## Proteins of wild-type Arabidopsis thaliana seedling shoots (1 to 263 of 3685)

Shoots (cotyledons, leaves and hypocotyl above the root) were taken from 14-day-old wild-type (Col-0) Arabidopsis thaliana seedlings grown on MS Gelzan plates. Whole-tissue protein extracts were briefly run into an SDS gel, digested in-gel with trypsin and measured by label-free LC-MS/MS.

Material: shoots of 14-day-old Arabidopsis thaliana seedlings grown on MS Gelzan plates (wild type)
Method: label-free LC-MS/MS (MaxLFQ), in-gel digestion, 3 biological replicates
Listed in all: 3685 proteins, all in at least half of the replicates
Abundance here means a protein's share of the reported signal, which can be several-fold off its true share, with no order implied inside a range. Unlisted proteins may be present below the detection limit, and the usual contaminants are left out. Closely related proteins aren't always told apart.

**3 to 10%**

| Gene | Description |
| --- | --- |
| CAB3 | LIGHT HARVESTING CHLOROPHYLL A/B BINDING PROTEIN 1.2, chlorophyll A/B binding protein 3 |
| rbcL | Ribulose bisphosphate carboxylase large chain |

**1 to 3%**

| Gene | Description |
| --- | --- |
| atpA | ATP synthase subunit alpha, chloroplastic |
| atpB | ATP synthase subunit beta, chloroplastic |
| CP24 | light harvesting complex photosystem II subunit 6 |
| FBA2 | Fructose-bisphosphate aldolase 2, chloroplastic |
| GAPB | Glyceraldehyde-3-phosphate dehydrogenase GAPB, chloroplastic |
| psaA | Photosystem I P700 chlorophyll a apoprotein A1 |
| psbC | Photosystem II CP43 reaction center protein |
| psbD | Photosystem II D2 protein |
| RBCS-1A | Ribulose bisphosphate carboxylase small subunit 1A, chloroplastic |
| RCA | Ribulose bisphosphate carboxylase/oxygenase activase, chloroplastic |
| TKL-1 | Transketolase-1, chloroplastic |

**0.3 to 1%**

| Gene | Name |
| --- | --- |
| At1g07920 | Elongation factor 1-alpha |
| At1g32060 | Phosphoribulokinase, chloroplastic |
| At5g06290 | 2-Cys peroxiredoxin BAS1-like, chloroplastic |
| ATPC1 | ATP synthase gamma chain 1, chloroplastic |
| BAS1 | 2-Cys peroxiredoxin BAS1, chloroplastic |
| BCA1 | Beta carbonic anhydrase 1, chloroplastic |
| BCA2 | Beta carbonic anhydrase 2, chloroplastic |
| CSP41B | Chloroplast stem-loop binding protein of 41 kDa b, chloroplastic |
| FBA1 | Fructose-bisphosphate aldolase 1, chloroplastic |
| GAPA1 | Glyceraldehyde-3-phosphate dehydrogenase GAPA1, chloroplastic |
| GAPC2 | Glyceraldehyde-3-phosphate dehydrogenase GAPC2, cytosolic |
| GLDP1 | Glycine dehydrogenase (decarboxylating) 1, mitochondrial |
| GLO1 | Glycolate oxidase 1 |
| HSP70-6 | Heat shock 70 kDa protein 6, chloroplastic |
| LHCA3 | Photosystem I chlorophyll a/b-binding protein 3-1, chloroplastic |
| LHCB2.2 | Chlorophyll a-b binding protein 2.2, chloroplastic |
| LHCB4.1 | Chlorophyll a-b binding protein CP29.1, chloroplastic |
| LHCB5 | Chlorophyll a-b binding protein CP26, chloroplastic |
| MS1 | 5-methyltetrahydropteroyltriglutamate--homocysteine methyltransferase 1 |
| petA | Cytochrome f |
| PGK1 | Phosphoglycerate kinase 1, chloroplastic |
| psaB | Photosystem I P700 chlorophyll a apoprotein A2 |
| psaC | Photosystem I iron-sulfur center |
| PSAD2 | Photosystem I reaction center subunit II-2, chloroplastic |
| psbB | Photosystem II CP47 reaction center protein |
| PSBO1 | Oxygen-evolving enhancer protein 1-1, chloroplastic |
| PSBS | Photosystem II 22 kDa protein, chloroplastic |
| RBCS-3B | Ribulose bisphosphate carboxylase small subunit 3B, chloroplastic |
| TGG2 | Myrosinase 2 |

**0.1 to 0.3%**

| Gene | Name |
| --- | --- |
| AAC1 | ADP,ATP carrier protein 1, mitochondrial |
| ACO1 | Aconitate hydratase 1 |
| ACT7 | Actin-7 |
| AGT1 | Serine--glyoxylate aminotransferase |
| At1g53240 | Malate dehydrogenase 1, mitochondrial |
| At1g57720 | Probable elongation factor 1-gamma 2 |
| At3g55800 | Sedoheptulose-1,7-bisphosphatase, chloroplastic |
| At5g08670 | ATP synthase subunit beta-1, mitochondrial |
| At5g28840 | GDP-mannose 3,5-epimerase |
| atpF | ATP synthase subunit b, chloroplastic |
| ATPGLP1 | 2-phosphoglycolate phosphatase 1 |
| CAT2 | Catalase-2 |
| CAT3 | Catalase-3 |
| CFBP1 | Fructose-1,6-bisphosphatase 1, chloroplastic |
| CHLP | Geranylgeranyl diphosphate reductase, chloroplastic |
| CLPC1 | Chaperone protein ClpC1, chloroplastic |
| CP31A | 31 kDa ribonucleoprotein, chloroplastic |
| CPN60A1 | Chaperonin 60 subunit alpha 1, chloroplastic |
| CPN60B1 | Chaperonin 60 subunit beta 1, chloroplastic |
| CYP20-3 | Peptidyl-prolyl cis-trans isomerase CYP20-3, chloroplastic |
| DEG11 | light-harvesting chlorophyll-protein complex II subunit B1, LIGHT-HARVESTING CHLOROPHYLL-PROTEIN COMPLEX II SUBUNIT B1 |
| EIF4A1 | Eukaryotic initiation factor 4A-1 |
| ESM1 | GDSL esterase/lipase ESM1 |
| FBA5 | Fructose-bisphosphate aldolase 5, cytosolic |
| FTSH2 | ATP-dependent zinc metalloprotease FTSH 2, chloroplastic |
| FTSH5 | ATP-dependent zinc metalloprotease FTSH 5, chloroplastic |
| FTSZ1 | Cell division protein FtsZ homolog 1, chloroplastic |
| GAPA2 | Glyceraldehyde-3-phosphate dehydrogenase GAPA2, chloroplastic |
| GDCST | Aminomethyltransferase, mitochondrial |
| GER3 | Germin-like protein subfamily 3 member 3 |
| GGAT1 | Glutamate--glyoxylate aminotransferase 1 |
| GLN2 | Glutamine synthetase, chloroplastic/mitochondrial |
| GLU1 | Ferredoxin-dependent glutamate synthase 1, chloroplastic/mitochondrial |
| GSA2 | Glutamate-1-semialdehyde 2,1-aminomutase 2, chloroplastic |
| H2B | Histone H2B.6 |
| HCF136 | Photosystem II stability/assembly factor HCF136, chloroplastic |
| HPR | Glycerate dehydrogenase HPR, peroxisomal |
| HSP70-1 | Heat shock 70 kDa protein 1 |
| HSP70-3 | Heat shock 70 kDa protein 3 |
| HSP90-2 | Heat shock protein 90-2 |
| LFNR1 | Ferredoxin--NADP reductase, leaf isozyme 1, chloroplastic |
| LFNR2 | Ferredoxin--NADP reductase, leaf isozyme 2, chloroplastic |
| LHCA2 | Photosystem I chlorophyll a/b-binding protein 2, chloroplastic |
| LHCA4 | Chlorophyll a-b binding protein 4, chloroplastic |
| LHCB3 | Chlorophyll a-b binding protein 3, chloroplastic |
| LHCB4.2 | Chlorophyll a-b binding protein CP29.2, chloroplastic |
| LOS1 | Elongation factor 2 |
| LOX2 | Lipoxygenase 2, chloroplastic |
| MDH1 | Malate dehydrogenase 1, cytoplasmic |
| METK4 | S-adenosylmethionine synthase 4 |
| NIR1 | Ferredoxin--nitrite reductase, chloroplastic |
| petC | Cytochrome b6-f complex iron-sulfur subunit, chloroplastic |
| PIP2-1 | Aquaporin PIP2-1 |
| PORC | Protochlorophyllide reductase C, chloroplastic |
| PSAE2 | Photosystem I reaction center subunit IV B, chloroplastic |
| PSAF | Photosystem I reaction center subunit III, chloroplastic |
| PSAL | Photosystem I reaction center subunit XI, chloroplastic |
| PSAN | Photosystem I reaction center subunit N, chloroplastic |
| psbF | Cytochrome b559 subunit beta |
| PSBO2 | Oxygen-evolving enhancer protein 1-2, chloroplastic |
| PSBQ1 | Oxygen-evolving enhancer protein 3-1, chloroplastic |
| PSBQ2 | Oxygen-evolving enhancer protein 3-2, chloroplastic |
| PTAC16 | Protein PLASTID TRANSCRIPTIONALLY ACTIVE 16, chloroplastic |
| RAN1 | GTP-binding nuclear protein Ran-1 |
| RBCS-1B | Ribulose bisphosphate carboxylase small subunit 1B, chloroplastic |
| RPL11A | Large ribosomal subunit protein uL5z |
| RPL12A | Large ribosomal subunit protein uL11z |
| RPS1 | Small ribosomal subunit protein bS1c |
| RPS14C | Small ribosomal subunit protein uS11x |
| RPS16A | Small ribosomal subunit protein uS9z |
| RPS17 | Small ribosomal subunit protein uS17c |
| RPS4A | Small ribosomal subunit protein eS4z |
| RPS5B | Small ribosomal subunit protein uS7y |
| RPS6B | Small ribosomal subunit protein eS6y |
| RPS8A | Small ribosomal subunit protein eS8z |
| RPSaA | Small ribosomal subunit protein uS2z |
| SAHH1 | Adenosylhomocysteinase 1 |
| SFGH | S-formylglutathione hydrolase |
| SHM1 | Serine hydroxymethyltransferase 1, mitochondrial |
| STY8 | Serine/threonine-protein kinase STY8 |
| TIF4A-2 | Eukaryotic initiation factor 4A-2 |
| TUA3 | tubulin alpha-3 |
| TUBB4 | Tubulin beta-4 chain |
| TUFA | Elongation factor Tu, chloroplastic |
| UREG | Urease accessory protein G |
| VHA-A | V-type proton ATPase catalytic subunit A |
| VHA-B1 | V-type proton ATPase subunit B1 |

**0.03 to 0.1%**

| Gene | Name |
| --- | --- |
| AAE3 | Oxalate--CoA ligase |
| ACT2 | Actin-2 |
| ADG2 | Glucose-1-phosphate adenylyltransferase large subunit 1, chloroplastic |
| ADK1 | Adenosine kinase 1 |
| AED3 | Aspartyl protease AED3 |
| APS1 | Glucose-1-phosphate adenylyltransferase small subunit, chloroplastic |
| ASN2 | Asparagine synthetase [glutamine-hydrolyzing] 2 |
| At1g07660 | Histone H4 |
| At1g08880 | Probable histone H2AXa |
| At1g30230 | Elongation factor 1-delta 1 |
| At1g53430 | Probable LRR receptor-like serine/threonine-protein kinase At1g53430 |
| At1g54780 | UPF0603 protein At1g54780, chloroplastic |
| At3g26450 | Major latex protein, putative |
| At3g58610 | Ketol-acid reductoisomerase, chloroplastic |
| At4g23670 | Bet v I/Major latex protein domain-containing protein |
| At5g07030 | Peptidase A1 domain-containing protein |
| At5g58330 | Malate dehydrogenase [NADP], chloroplastic |
| ATJ2 | Chaperone protein dnaJ 2 |
| ATPD | ATP synthase subunit delta, chloroplastic |
| atpE | ATP synthase epsilon chain, chloroplastic |
| AVP1 | Pyrophosphate-energized vacuolar membrane proton pump 1 |
| BIP2 | Heat shock 70 kDa protein BIP2 |
| CAC2 | Biotin carboxylase, chloroplastic |
| CAS | Calcium sensing receptor, chloroplastic |
| CBBY | CBBY-like protein |
| CICDH | Cytosolic isocitrate dehydrogenase [NADP] |
| CLPF | Clp protease adapter protein ClpF, chloroplastic |
| CP29A | 29 kDa ribonucleoprotein, chloroplastic |
| CP29B | RNA-binding protein CP29B, chloroplastic |
| CPEFG | Elongation factor G, chloroplastic |
| CPN20 | 20 kDa chaperonin, chloroplastic |
| CRD1 | Magnesium-protoporphyrin IX monomethyl ester [oxidative] cyclase, chloroplastic |
| CSP41A | Chloroplast stem-loop binding protein of 41 kDa a, chloroplastic |
| CURT1B | Protein CURVATURE THYLAKOID 1B, chloroplastic |
| CYP97B3 | Cytochrome P450 97B3, chloroplastic |
| DAP | LL-diaminopimelate aminotransferase, chloroplastic |
| EMB1187 | Probable ethanolamine kinase |
| ENO2 | Bifunctional enolase 2/transcriptional activator |
| FBA3 | Fructose-bisphosphate aldolase 3, chloroplastic |
| FBA8 | Fructose-bisphosphate aldolase 8, cytosolic |
| FFC | Signal recognition particle subunit SRP54, chloroplastic |
| FSD1 | Superoxide dismutase [Fe] 1, chloroplastic |
| GLDP2 | Glycine dehydrogenase (decarboxylating) 2, mitochondrial |
| GLO2 | Glycolate oxidase 2 |
| GLP1 | Germin-like protein subfamily 3 member 1 |
| GLX1 | Lactoylglutathione lyase GLX1 |
| GRF1 | 14-3-3-like protein GF14 chi |
| GRF6 | 14-3-3-like protein G-BOX factor 14 lambda |
| GSTF2 | Glutathione S-transferase F2 |
| GSTF9 | Glutathione S-transferase F9 |
| GSTU19 | Glutathione S-transferase U19 |
| HEMC | Porphobilinogen deaminase, chloroplastic |
| HEME2 | Uroporphyrinogen decarboxylase 2, chloroplastic |
| HSP70-7 | Heat shock 70 kDa protein 7, chloroplastic |
| HSP70-9 | Heat shock 70 kDa protein 9, mitochondrial |
| HSP90-5 | Heat shock protein 90-5, chloroplastic |
| LHCA1 | Chlorophyll a-b binding protein 6, chloroplastic |
| LPD1 | Dihydrolipoyl dehydrogenase 1, mitochondrial |
| MDAR5 | Monodehydroascorbate reductase, chloroplastic/mitochondrial |
| MLP423 | MLP-like protein 423 |
| MOS4 | Pre-mRNA-splicing factor SPF27 homolog |
| MSR4 | Peptide methionine sulfoxide reductase A4, chloroplastic |
| NDK1 | Nucleoside diphosphate kinase 1 |
| NIT1 | Nitrilase 1 |
| OEP161 | Outer envelope pore protein 16-1, chloroplastic |
| PAP6 | Plastid-lipid-associated protein 6, chloroplastic |
| PATL1 | Patellin-1 |
| PDH2 | Pyruvate dehydrogenase E1 component subunit beta-1, mitochondrial |
| PDIL1-1 | Protein disulfide isomerase-like 1-1 |
| PETs | Polyprotein of EF-Ts, chloroplastic |
| PGMP | Phosphoglucomutase, chloroplastic |
| PKP1 | Plastidial pyruvate kinase 1, chloroplastic |
| PMDH2 | Malate dehydrogenase 2, peroxisomal |
| PORB | Protochlorophyllide reductase B, chloroplastic |
| PPA6 | Soluble inorganic pyrophosphatase 6, chloroplastic |
| PPC2 | Phosphoenolpyruvate carboxylase 2 |
| PREP1 | Presequence protease 1, chloroplastic/mitochondrial |
| PRXIIE | Peroxiredoxin-2E, chloroplastic |
| PSAE1 | Photosystem I reaction center subunit IV A, chloroplastic |
| PSAG | Photosystem I reaction center subunit V, chloroplastic |
| PSAK | Photosystem I reaction center subunit psaK, chloroplastic |
| PSB33 | PhotoSystem B protein 33, Light-harvesting-like 8 |
| psbA | Photosystem II protein D1 |
| PSBP1 | Oxygen-evolving enhancer protein 2-1, chloroplastic |
| PSBR | Photosystem II 10 kDa polypeptide, chloroplastic |
| PSRP2 | Small ribosomal subunit protein cS22 |
| PURA | Adenylosuccinate synthetase, chloroplastic |
| RD21A | Cysteine proteinase RD21A |
| RPE | Ribulose-5-phosphate-3-epimerase, chloroplastic |
| RPL10A | Large ribosomal subunit protein uL16z |
| RPL11 | Large ribosomal subunit protein uL11c |
| RPL13B | Large ribosomal subunit protein eL13z |
| RPL15 | Large ribosomal subunit protein uL15c |
| RPL18C | Large ribosomal subunit protein eL18x |
| RPL19A | Large ribosomal subunit protein eL19x |
| rpl2-A | Large ribosomal subunit protein uL2cz/uL2cy |
| RPL23A | Large ribosomal subunit protein uL14x/uL14z/uL14y |
| RPL24B | Large ribosomal subunit protein eL24y |
| RPL27 | Large ribosomal subunit protein bL27c |
| RPL27C | Large ribosomal subunit protein eL27x |
| RPL30C | Large ribosomal subunit protein eL30x |
| RPL34B | Large ribosomal subunit protein eL34y |
| RPL3A | Large ribosomal subunit protein uL3c |
| RPL5B | Large ribosomal subunit protein uL18y |
| RPL7B | Large ribosomal subunit protein uL30y |
| RPL8A | Large ribosomal subunit protein uL2z |
| RPL9 | Large ribosomal subunit protein bL9c |
| RPS15A | Small ribosomal subunit protein uS19u |
| RPS18A | Small ribosomal subunit protein uS13z/uS13y/uS13x |
| RPS20A | Small ribosomal subunit protein uS10z/uS10x |
| RPS24A | Small ribosomal subunit protein eS24z |
| RPS25B | Small ribosomal subunit protein eS25y |
| RPS26C | Small ribosomal subunit protein eS26x |
| RPS27AA | Ubiquitin-ribosomal protein eS31z fusion protein |
| RPS27B | Small ribosomal subunit protein eS27y |
| RPS2C | Small ribosomal subunit protein uS5x |
| RPS3A | Small ribosomal subunit protein uS3z |
| RPS3AA | Small ribosomal subunit protein eS1z |
| rps4 | Small ribosomal subunit protein uS4c |
| rps5 | Small ribosomal subunit protein uS5c |
| rps8 | Small ribosomal subunit protein uS8c |
| RPS9B | Small ribosomal subunit protein uS4z |
| SHM4 | Serine hydroxymethyltransferase 4 |
| SMT1 | Cycloartenol-C-24-methyltransferase |
| STR4 | Rhodanese-like domain-containing protein 4, chloroplastic |
| TCTP1 | Translationally-controlled tumor protein 1 |
| TGD2 | Protein TRIGALACTOSYLDIACYLGLYCEROL 2, chloroplastic |
| THI1 | Thiamine thiazole synthase, chloroplastic |
| TUA4 | TORTIFOLIA 2, tubulin alpha-4 chain |
| TUB2 | tubulin beta chain 2 |
| UGP1 | UTP--glucose-1-phosphate uridylyltransferase 1 |
| UGP2 | UTP--glucose-1-phosphate uridylyltransferase 2 |
| VHA-E1 | V-type proton ATPase subunit E1 |
| VTE3 | 2-methyl-6-phytyl-1,4-hydroquinone methyltransferase, chloroplastic |

The photosynthetic machinery dominates the list: both Rubisco subunits and Rubisco activase, light-harvesting proteins, the photosystem I and II cores and chloroplast ATP synthase. The Calvin–Benson cycle enzymes (GAPA/GAPB, FBA1/2, transketolase, phosphoribulokinase) and the photorespiratory enzymes glycolate oxidase and glycine decarboxylase are also prominent, as is the glucosinolate-hydrolysing myrosinase TGG2.